PA1644 – Flavin reductase like domain-containing protein in Pseudomonas aeruginosa [Q9I381]

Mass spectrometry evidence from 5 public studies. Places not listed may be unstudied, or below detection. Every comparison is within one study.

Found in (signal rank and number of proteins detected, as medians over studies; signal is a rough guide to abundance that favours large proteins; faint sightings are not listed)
cultured cells (Pseudomonas aeruginosa with Pseudomonas phage phiKZ); no. 1100 of 2700 (1 study)
cultured cells; no. 1800 of 3800 (4 studies, 1600 to 2600)

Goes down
oxaborole-resistant mutant 10 vs wild type, in Pseudomonas aeruginosa cultured in LB medium to early stationary phase: 1.9× (n=4)
oxaborole-resistant mutant 11 vs wild type, in Pseudomonas aeruginosa cultured in LB medium to early stationary phase: 1.8× (n=4)